Carbamoyl phosphate synthase small chain, chloroplastic (CARA) in Oryza sativa

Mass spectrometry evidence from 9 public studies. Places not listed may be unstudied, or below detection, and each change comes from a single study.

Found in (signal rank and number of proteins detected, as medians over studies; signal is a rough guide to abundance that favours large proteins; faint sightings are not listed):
- cultured cells	no. 520 of 1900 (1 study)
- seedling	no. 850 of 4200 (1 study)
- leaf	no. 1000 of 6200 (5 studies, 470 to 1700)
- shoot (Oryza sativa with Rhizoctonia solani)	no. 1000 of 4300 (1 study)
- seed	no. 1200 of 6000 (1 study)
- shoot	no. 1100 of 4300 (1 study)
- leaf (Oryza sativa with Magnaporthe oryzae)	no. 900 of 2300 (1 study)
- anther	no. 960 of 1700 (1 study)